## Protein content of untreated human BT474 breast cancer cells [1-358 of 6088]

BT474 is a human breast cancer cell line that carries both the oestrogen receptor and an amplified HER2 gene. This page lists the proteins detected in whole untreated BT474 cells, ranked by estimated abundance, measured by label-free data-independent acquisition mass spectrometry. The cells served as the control in a study of how high concentrations of the hormone 17β-estradiol reshape the proteome.

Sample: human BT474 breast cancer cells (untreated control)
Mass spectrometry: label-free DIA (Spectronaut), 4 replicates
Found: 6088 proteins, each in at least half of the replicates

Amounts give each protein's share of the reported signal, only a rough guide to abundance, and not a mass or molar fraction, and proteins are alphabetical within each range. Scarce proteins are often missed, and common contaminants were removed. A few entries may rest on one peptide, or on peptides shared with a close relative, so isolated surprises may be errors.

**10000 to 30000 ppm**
Actin, cytoplasmic 1 (ACTB) [P60709]; Elongation factor 1-alpha 1 (EEF1A1) [P68104]; Glyceraldehyde-3-phosphate dehydrogenase (GAPDH) [P04406]; Keratin, type I cytoskeletal 19 (KRT19) [P08727]; Keratin, type II cytoskeletal 8 (KRT8) [P05787]; Peptidyl-prolyl cis-trans isomerase A (PPIA) [P62937]; 14-3-3 protein beta/alpha (YWHAB) [P31946].

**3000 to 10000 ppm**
Fructose-bisphosphate aldolase A (ALDOA) [P04075]; Cofilin-1 (CFL1) [P23528]; Clathrin heavy chain 1 (CLTC) [Q00610]; Elongation factor 2 (EEF2) [P13639]; Alpha-enolase (ENO1) [P06733]; Histone H4 (H4C1) [P62805]; Heat shock protein HSP 90-alpha (HSP90AA1) [P07900]; Heat shock protein HSP 90-beta (HSP90AB1) [P08238]; Heat shock 70 kDa protein 1A (HSPA1A/HSPA1B) [P0DMV8]; Heat shock cognate 71 kDa protein (HSPA8) [P11142]; Heat shock protein beta-1 (HSPB1) [P04792]; Keratin, type I cytoskeletal 18 (KRT18) [P05783]; Keratin, type II cytoskeletal 7 (KRT7) [P08729]; LIM and SH3 domain protein 1 (LASP1) [Q14847]; Malate dehydrogenase, mitochondrial (MDH2) [P40926]; Macrophage migration inhibitory factor (MIF) [P14174]; Nucleoside diphosphate kinase B (NME2) [P22392].
Phosphatidylethanolamine-binding protein 1 (PEBP1) [P30086]; Profilin-1 (PFN1) [P07737]; Pyruvate kinase PKM (PKM) [P14618]; Peroxiredoxin-1 (PRDX1) [Q06830]; Peroxiredoxin-6 (PRDX6) [P30041]; Prothymosin alpha (PTMA) [P06454]; GTP-binding nuclear protein Ran (RAN) [P62826]; Protein SET (SET) [Q01105]; Triosephosphate isomerase (TPI1) [P60174]; Heat shock protein 75 kDa, mitochondrial (TRAP1) [Q12931]; Tubulin alpha-1B chain (TUBA1B) [P68363]; Tubulin beta-4B chain (TUBB4B) [P68371]; Transitional endoplasmic reticulum ATPase (VCP) [P55072]; 14-3-3 protein zeta/delta (YWHAZ) [P63104].

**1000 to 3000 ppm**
Actin, cytoplasmic 2 (ACTG1) [P63261]; Alpha-actinin-1 (ACTN1) [P12814]; Alpha-actinin-4 (ACTN4) [O43707]; Neuroblast differentiation-associated protein AHNAK (AHNAK) [Q09666]; Protein AHNAK2 (AHNAK2) [Q8IVF2]; Aldehyde dehydrogenase, mitochondrial (ALDH2) [P05091]; Annexin A2 (ANXA2) [P07355]; Annexin A5 (ANXA5) [P08758]; DNA repair nuclease/redox regulator APEX1 (APEX1) [P27695]; Brefeldin A-inhibited guanine nucleotide-exchange protein 1 (ARFGEF1) [Q9Y6D6]; Calmodulin-1 (CALM1/CALM2/CALM3) [P0DP23]; T-complex protein 1 subunit gamma (CCT3) [P49368]; T-complex protein 1 subunit theta (CCT8) [P50990]; Chloride intracellular channel protein 1 (CLIC1) [O00299]; Coronin-1B (CORO1B) [Q9BR76]; Cysteine-rich protein 1 (CRIP1) [P50238]; Exportin-2 (CSE1L) [P55060]; L-xylulose reductase (DCXR) [Q7Z4W1]; ATP-dependent RNA helicase DDX39A (DDX39A) [O00148].
DNA fragmentation factor subunit alpha (DFFA) [O00273]; Destrin (DSTN) [P60981]; Elongation factor 1-alpha 2 (EEF1A2) [Q05639]; EF-hand domain-containing protein D1 (EFHD1) [Q9BUP0]; Eukaryotic initiation factor 4A-I (EIF4A1) [P60842]; Eukaryotic initiation factor 4A-II (EIF4A2) [Q14240]; Eukaryotic translation initiation factor 5A-1 (EIF5A) [P63241]; Eukaryotic translation initiation factor 6 (EIF6) [P56537]; Gamma-enolase (ENO2) [P09104]; Beta-enolase (ENO3) [P13929]; Fatty acid synthase (FASN) [P49327]; Peptidyl-prolyl cis-trans isomerase FKBP4 (FKBP4) [Q02790]; Rab GDP dissociation inhibitor beta (GDI2) [P50395]; Lactoylglutathione lyase (GLO1) [Q04760]; Glycerol-3-phosphate dehydrogenase 1-like protein (GPD1L) [Q8N335]; Glucose-6-phosphate isomerase (GPI) [P06744]; Gelsolin (GSN) [P06396]; Glutathione synthetase (GSS) [P48637]; Histone H1.4 (H1-4) [P10412].
Histone H2A type 1-B/E (H2AC4/H2AC7/H2AC25) [P04908]; Histone H2B type 1-K (H2BC12/H2BC12L/H2BC5/…) [O60814]; Histone H3.1 (H3C1) [P68431]; High mobility group protein B1 (HMGB1) [P09429]; Heterogeneous nuclear ribonucleoproteins A2/B1 (HNRNPA2B1) [P22626]; Heterogeneous nuclear ribonucleoprotein D0 (HNRNPD) [Q14103]; Heterogeneous nuclear ribonucleoprotein K (HNRNPK) [P61978]; 60 kDa heat shock protein, mitochondrial (HSPD1) [P10809]; 10 kDa heat shock protein, mitochondrial (HSPE1) [P61604]; Isocitrate dehydrogenase [NADP] cytoplasmic (IDH1) [O75874]; Isocitrate dehydrogenase [NADP], mitochondrial (IDH2) [P48735]; L-lactate dehydrogenase A chain (LDHA) [P00338]; Alpha-mannosidase 2C1 (MAN2C1) [Q9NTJ4]; Microtubule-associated protein tau (MAPT) [P10636]; Malate dehydrogenase, cytoplasmic (MDH1) [P40925]; Myosin light polypeptide 6 (MYL6) [P60660]; Myosin light chain 6B (MYL6B) [P14649]; Nucleolin (NCL) [P19338]; Na(+)/H(+) exchange regulatory cofactor NHE-RF1 (NHERF1) [O14745].
Nucleoside diphosphate kinase A (NME1) [P15531]; Non-POU domain-containing octamer-binding protein (NONO) [Q15233]; Nucleophosmin (NPM1) [P06748]; Ubiquitin thioesterase OTUB1 (OTUB1) [Q96FW1]; Polyadenylate-binding protein 1 (PABPC1) [P11940]; Poly(rC)-binding protein 2 (PCBP2) [Q15366]; Proliferating cell nuclear antigen (PCNA) [P12004]; Protein disulfide-isomerase A3 (PDIA3) [P30101]; Phosphoglycerate kinase 1 (PGK1) [P00558]; Glucose 1,6-bisphosphate synthase (PGM2L1) [Q6PCE3]; 1-phosphatidylinositol 4,5-bisphosphate phosphodiesterase beta-3 (PLCB3) [Q01970]; Peroxiredoxin-2 (PRDX2) [P32119]; Peroxiredoxin-5, mitochondrial (PRDX5) [P30044]; Prosaposin (PSAP) [P07602]; 26S proteasome regulatory subunit 6B (PSMC4) [P43686]; Prostaglandin E synthase 3 (PTGES3) [Q15185]; Small ribosomal subunit protein RACK1 (RACK1) [P63244]; Small ribosomal subunit protein uS15 (RPS13) [P62277]; Small ribosomal subunit protein uS11 (RPS14) [P62263].
Small ribosomal subunit protein uS9 (RPS16) [P62249]; Small ribosomal subunit protein uS13 (RPS18) [P62269]; Small ribosomal subunit protein eS25 (RPS25) [P62851]; Ubiquitin-ribosomal protein eS31 fusion protein (RPS27A) [P62979]; Small ribosomal subunit protein uS3 (RPS3) [P23396]; Small ribosomal subunit protein eS8 (RPS8) [P62241]; Small ribosomal subunit protein uS4 (RPS9) [P46781]; Small ribosomal subunit protein uS2 (RPSA) [P08865]; Protein S100-A11 (S100A11) [P31949]; Superoxide dismutase [Cu-Zn] (SOD1) [P00441]; Stress-induced-phosphoprotein 1 (STIP1) [P31948]; Stathmin (STMN1) [P16949]; Activated RNA polymerase II transcriptional coactivator p15 (SUB1) [P53999]; Transgelin-2 (TAGLN2) [P37802]; Transketolase (TKT) [P29401]; Thymosin beta-10 (TMSB10) [P63313]; Thymosin beta-4 (TMSB4X) [P62328]; Tropomyosin alpha-3 chain (TPM3) [P06753]; Tropomyosin alpha-4 chain (TPM4) [P67936].
Transcription intermediary factor 1-beta (TRIM28) [Q13263]; Tetratricopeptide repeat protein 19, mitochondrial (TTC19) [Q6DKK2]; Tubulin beta chain (TUBB) [P07437]; Tubulin beta-2A chain (TUBB2A) [Q13885]; Thioredoxin (TXN) [P10599]; Ubiquitin-like modifier-activating enzyme 1 (UBA1) [P22314]; Ubiquitin-conjugating enzyme E2 variant 1 (UBE2V1) [Q13404]; 14-3-3 protein epsilon (YWHAE) [P62258]; 14-3-3 protein gamma (YWHAG) [P61981]; 14-3-3 protein theta (YWHAQ) [P27348].

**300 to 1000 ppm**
Alanine--tRNA ligase, cytoplasmic (AARS1) [P49588]; sn-1-specific diacylglycerol lipase ABHD11 (ABHD11) [Q8NFV4]; ATP-citrate synthase (ACLY) [P53396]; Acyl-coenzyme A thioesterase 1 (ACOT1) [Q86TX2]; All-trans-retinol dehydrogenase [NAD(+)] ADH7 (ADH7) [P40394]; Anterior gradient protein 2 homolog (AGR2) [O95994]; Adenosylhomocysteinase (AHCY) [P23526]; Adenylate kinase isoenzyme 1 (AK1) [P00568]; Aldo-keto reductase family 1 member A1 (AKR1A1) [P14550]; Aldo-keto reductase family 1 member B1 (AKR1B1) [P15121]; Delta-1-pyrroline-5-carboxylate dehydrogenase, mitochondrial (ALDH4A1) [P30038]; Alpha-aminoadipic semialdehyde dehydrogenase (ALDH7A1) [P49419]; 4-trimethylaminobutyraldehyde dehydrogenase (ALDH9A1) [P49189]; Fructose-bisphosphate aldolase C (ALDOC) [P09972]; Acidic leucine-rich nuclear phosphoprotein 32 family member A (ANP32A) [P39687]; Acidic leucine-rich nuclear phosphoprotein 32 family member B (ANP32B) [Q92688]; Annexin A3 (ANXA3) [P12429]; Annexin A6 (ANXA6) [P08133]; AP-2 complex subunit beta (AP2B1) [P63010]; Adenine phosphoribosyltransferase (APRT) [P07741]; Rho GDP-dissociation inhibitor 1 (ARHGDIA) [P52565]; Actin-related protein 2/3 complex subunit 4 (ARPC4) [P59998]; ATP synthase F(1) complex subunit alpha, mitochondrial (ATP5F1A) [P25705]; ATP synthase F(1) complex subunit beta, mitochondrial (ATP5F1B) [P06576]; Biliverdin reductase A (BLVRA) [P53004].
Flavin reductase (NADPH) (BLVRB) [P30043]; Calcyclin-binding protein (CACYBP) [Q9HB71]; Calreticulin (CALR) [P27797]; Cullin-associated NEDD8-dissociated protein 1 (CAND1) [Q86VP6]; F-actin-capping protein subunit alpha-1 (CAPZA1) [P52907]; F-actin-capping protein subunit beta (CAPZB) [P47756]; T-complex protein 1 subunit beta (CCT2) [P78371]; T-complex protein 1 subunit zeta (CCT6A) [P40227]; T-complex protein 1 subunit eta (CCT7) [Q99832]; Hsp90 co-chaperone Cdc37 (CDC37) [Q16543]; Cytosolic non-specific dipeptidase (CNDP2) [Q96KP4]; Catechol O-methyltransferase (COMT) [P21964]; Coatomer subunit alpha (COPA) [P53621]; Copine-3 (CPNE3) [O75131]; Cysteine-rich protein 2 (CRIP2) [P52943]; Citrate synthase, mitochondrial (CS) [O75390]; Cathepsin D (CTSD) [P07339]; Cytochrome c (CYCS) [P99999]; Acyl-CoA-binding protein (DBI) [P07108]; DNA damage-binding protein 1 (DDB1) [Q16531]; Probable ATP-dependent RNA helicase DDX5 (DDX5) [P17844]; Dehydrogenase/reductase SDR family member 2, mitochondrial (DHRS2) [Q13268]; DIS3-like exonuclease 2 (DIS3L2) [Q8IYB7]; 5-hydroxymethyl-dUMP N-hydrolase (DNPH1) [O43598]; Dynein light chain roadblock-type 1 (DYNLRB1) [Q9NP97].
Elongation factor 1-beta (EEF1B2) [P24534]; Elongation factor 1-delta (EEF1D) [P29692]; Elongation factor 1-gamma (EEF1G) [P26641]; 116 kDa U5 small nuclear ribonucleoprotein component (EFTUD2) [Q15029]; Eukaryotic translation initiation factor 2 subunit 1 (EIF2S1) [P05198]; Eukaryotic translation initiation factor 3 subunit B (EIF3B) [P55884]; Eukaryotic translation initiation factor 4H (EIF4H) [Q15056]; Elongator complex protein 3 (ELP3) [Q9H9T3]; Electron transfer flavoprotein subunit beta (ETFB) [P38117]; Ezrin (EZR) [P15311]; Protein FAM83C (FAM83C) [Q9BQN1]; Fructose-1,6-bisphosphatase 1 (FBP1) [P09467]; Peptidyl-prolyl cis-trans isomerase FKBP3 (FKBP3) [Q00688]; Filamin-A (FLNA) [P21333]; Far upstream element-binding protein 1 (FUBP1) [Q96AE4]; RNA-binding protein FUS (FUS) [P35637]; Glucose-6-phosphate 1-dehydrogenase (G6PD) [P11413]; Gamma-glutamylcyclotransferase (GGCT) [O75223]; Glutamate dehydrogenase 1, mitochondrial (GLUD1) [P00367]; GMP synthase [glutamine-hydrolyzing] (GMPS) [P49915]; Aspartate aminotransferase, mitochondrial (GOT2) [P00505]; Glutathione reductase, mitochondrial (GSR) [P00390]; Glutathione S-transferase omega-1 (GSTO1) [P78417]; General transcription factor II-I (GTF2I) [P78347]; Histone H1.5 (H1-5) [P16401].
Hydroxyacyl-coenzyme A dehydrogenase, mitochondrial (HADH) [Q16836]; Hexokinase-1 (HK1) [P19367]; High mobility group protein B2 (HMGB2) [P26583]; Heterogeneous nuclear ribonucleoprotein A1 (HNRNPA1) [P09651]; Heterogeneous nuclear ribonucleoprotein A3 (HNRNPA3) [P51991]; Heterogeneous nuclear ribonucleoprotein A/B (HNRNPAB) [Q99729]; Heterogeneous nuclear ribonucleoproteins C1/C2 (HNRNPC) [P07910]; Heterogeneous nuclear ribonucleoprotein F (HNRNPF) [P52597]; Heterogeneous nuclear ribonucleoprotein H (HNRNPH1) [P31943]; Heterogeneous nuclear ribonucleoprotein M (HNRNPM) [P52272]; Heterogeneous nuclear ribonucleoprotein R (HNRNPR) [O43390]; Heterogeneous nuclear ribonucleoprotein U (HNRNPU) [Q00839]; 3-hydroxyacyl-CoA dehydrogenase type-2 (HSD17B10) [Q99714]; Putative heat shock protein HSP 90-beta 2 (HSP90AB2P) [Q58FF8]; Endoplasmin (HSP90B1) [P14625]; Endoplasmic reticulum chaperone BiP (HSPA5) [P11021]; Stress-70 protein, mitochondrial (HSPA9) [P38646]; Isoleucine--tRNA ligase, cytoplasmic (IARS1) [P41252]; Interleukin enhancer-binding factor 2 (ILF2) [Q12905]; Interleukin enhancer-binding factor 3 (ILF3) [Q12906]; Inosine-5'-monophosphate dehydrogenase 2 (IMPDH2) [P12268]; Lysine--tRNA ligase (KARS1) [Q15046]; Far upstream element-binding protein 2 (KHSRP) [Q92945]; Importin subunit beta-1 (KPNB1) [Q14974]; Mitogen-activated protein kinase 1 (MAPK1) [P28482].
Migration and invasion enhancer 1 (MIEN1) [Q9BRT3]; Methylthioribose-1-phosphate isomerase (MRI1) [Q9BV20]; C-1-tetrahydrofolate synthase, cytoplasmic (MTHFD1) [P11586]; Myosin-10 (MYH10) [P35580]; Myosin-11 (MYH11) [P35749]; Myosin-9 (MYH9) [P35579]; Myosin regulatory light chain 12B (MYL12B/MYL12A) [O14950]; Nascent polypeptide-associated complex subunit alpha, muscle-specific form (NACA) [E9PAV3]; N-acetylneuraminate-9-phosphate synthase (NANS) [Q9NR45]; Asparagine--tRNA ligase, cytoplasmic (NARS1) [O43776]; Nuclear autoantigenic sperm protein (NASP) [P49321]; Protein NipSnap homolog 2 (NIPSNAP2) [O75323]; NAD(P)H dehydrogenase [quinone] 1 (NQO1) [P15559]; Nuclear transport factor 2 (NUTF2) [P61970]; Obg-like ATPase 1 (OLA1) [Q9NTK5]; Protein disulfide-isomerase (P4HB) [P07237]; Proliferation-associated protein 2G4 (PA2G4) [Q9UQ80]; Protein-arginine deiminase type-2 (PADI2) [Q9Y2J8]; Platelet-activating factor acetylhydrolase IB subunit alpha1 (PAFAH1B3) [Q15102]; Parkinson disease protein 7 (PARK7) [Q99497]; Pterin-4-alpha-carbinolamine dehydratase (PCBD1) [P61457]; Poly(rC)-binding protein 1 (PCBP1) [Q15365]; Protein disulfide-isomerase A4 (PDIA4) [P13667]; Phosphoglycerate mutase 1 (PGAM1) [P18669]; 6-phosphogluconate dehydrogenase, decarboxylating (PGD) [P52209].
D-3-phosphoglycerate dehydrogenase (PHGDH) [O43175]; Plectin (PLEC) [Q15149]; Inorganic pyrophosphatase (PPA1) [Q15181]; Peptidyl-prolyl cis-trans isomerase B (PPIB) [P23284]; Serine/threonine-protein phosphatase PP1-gamma catalytic subunit (PPP1CC) [P36873]; Thioredoxin-dependent peroxide reductase, mitochondrial (PRDX3) [P30048]; Glucosidase 2 subunit beta (PRKCSH) [P14314]; Protein arginine N-methyltransferase 1 (PRMT1) [Q99873]; Pre-mRNA-processing factor 19 (PRPF19) [Q9UMS4]; U4/U6 small nuclear ribonucleoprotein Prp4 (PRPF4) [O43172]; Proteasome subunit alpha type-1 (PSMA1) [P25786]; Proteasome subunit alpha type-4 (PSMA4) [P25789]; Proteasome subunit alpha type-5 (PSMA5) [P28066]; Proteasome subunit alpha type-6 (PSMA6) [P60900]; Proteasome subunit alpha type-7 (PSMA7) [O14818]; Proteasome subunit beta type-1 (PSMB1) [P20618]; Proteasome subunit beta type-6 (PSMB6) [P28072]; 26S proteasome regulatory subunit 6A (PSMC3) [P17980]; Proteasome activator complex subunit 1 (PSME1) [Q06323]; Proteasome activator complex subunit 2 (PSME2) [Q9UL46]; Polypyrimidine tract-binding protein 2 (PTBP2) [Q9UKA9]; Serine/threonine-protein phosphatase 2A activator (PTPA) [Q15257]; Glycogen phosphorylase, brain form (PYGB) [P11216]; Ras-related protein Rab-11B (RAB11B) [Q15907]; Ras-related protein Rab-1B (RAB1B) [Q9H0U4].
Ras-related C3 botulinum toxin substrate 1 (RAC1) [P63000]; UV excision repair protein RAD23 homolog B (RAD23B) [P54727]; Histone-binding protein RBBP4 (RBBP4) [Q09028]; Protein RCC2 (RCC2) [Q9P258]; Radixin (RDX) [P35241]; Rho-related GTP-binding protein RhoC (RHOC) [P08134]; Large ribosomal subunit protein uL13 (RPL13A) [P40429]; Large ribosomal subunit protein eL14 (RPL14) [P50914]; Large ribosomal subunit protein eL15 (RPL15) [P61313]; Large ribosomal subunit protein eL18 (RPL18) [Q07020]; Large ribosomal subunit protein eL19 (RPL19) [P84098]; Large ribosomal subunit protein eL22 (RPL22) [P35268]; Large ribosomal subunit protein uL24 (RPL26) [P61254]; Large ribosomal subunit protein eL27 (RPL27) [P61353]; Large ribosomal subunit protein uL15 (RPL27A) [P46776]; Large ribosomal subunit protein eL30 (RPL30) [P62888]; Large ribosomal subunit protein eL31 (RPL31) [P62899]; Large ribosomal subunit protein uL29 (RPL35) [P42766]; Large ribosomal subunit protein eL6 (RPL6) [Q02878]; Large ribosomal subunit protein uL30 (RPL7) [P18124]; Large ribosomal subunit protein uL2 (RPL8) [P62917]; Large ribosomal subunit protein uL10 (RPLP0) [P05388]; Large ribosomal subunit protein P2 (RPLP2) [P05387]; Small ribosomal subunit protein eS10 (RPS10) [P46783]; Small ribosomal subunit protein uS17 (RPS11) [P62280].
Small ribosomal subunit protein eS12 (RPS12) [P25398]; Small ribosomal subunit protein uS8 (RPS15A) [P62244]; Small ribosomal subunit protein eS19 (RPS19) [P39019]; Small ribosomal subunit protein uS5 (RPS2) [P15880]; Small ribosomal subunit protein uS10 (RPS20) [P60866]; Small ribosomal subunit protein eS21 (RPS21) [P63220]; Small ribosomal subunit protein eS28 (RPS28) [P62857]; Small ribosomal subunit protein eS1 (RPS3A) [P61247]; Small ribosomal subunit protein eS4, X isoform (RPS4X) [P62701]; Small ribosomal subunit protein uS7 (RPS5) [P46782]; Small ribosomal subunit protein eS6 (RPS6) [P62753]; RuvB-like 2 (RUVBL2) [Q9Y230]; Protein S100-A6 (S100A6) [P06703]; Splicing factor, proline- and glutamine-rich (SFPQ) [P23246]; Small nuclear ribonucleoprotein Sm D2 (SNRPD2) [P62316]; Small nuclear ribonucleoprotein Sm D3 (SNRPD3) [P62318]; Serrate RNA effector molecule homolog (SRRT) [Q9BXP5]; Serine/arginine-rich splicing factor 1 (SRSF1) [Q07955]; Serine/arginine-rich splicing factor 2 (SRSF2) [Q01130]; Serine/arginine-rich splicing factor 3 (SRSF3) [P84103]; Serine/arginine-rich splicing factor 6 (SRSF6) [Q13247]; Lupus La protein (SSB) [P05455]; START domain-containing protein 10 (STARD10) [Q9Y365]; Protein SGT1 homolog (SUGT1) [Q9Y2Z0]; Transaldolase (TALDO1) [P37837].
Tubulin-specific chaperone A (TBCA) [O75347]; T-complex protein 1 subunit alpha (TCP1) [P17987]; Trefoil factor 1 (TFF1) [P04155]; Lamina-associated polypeptide 2, isoform alpha (TMPO) [P42166]; Tubulin beta-6 chain (TUBB6) [Q9BUF5]; Elongation factor Tu, mitochondrial (TUFM) [P49411]; Thioredoxin domain-containing protein 17 (TXNDC17) [Q9BRA2]; Thioredoxin-like protein 1 (TXNL1) [O43396]; Ubiquitin-conjugating enzyme E2 N (UBE2N) [P61088]; Ubiquitin-conjugating enzyme E2 Z (UBE2Z) [Q9H832]; General vesicular transport factor p115 (USO1) [O60763]; Vesicle-associated membrane protein-associated protein A (VAPA) [Q9P0L0]; WD repeat-containing protein 1 (WDR1) [O75083]; X-ray repair cross-complementing protein 5 (XRCC5) [P13010]; X-ray repair cross-complementing protein 6 (XRCC6) [P12956].

The most abundant proteins are housekeeping proteins such as actin, elongation factor 1-alpha and GAPDH, alongside the simple-epithelial keratins KRT8, KRT18, KRT19 and KRT7 that mark the luminal epithelial origin of this line. Chaperones are also prominent, including HSP90, HSC70 and the mitochondrial TRAP1.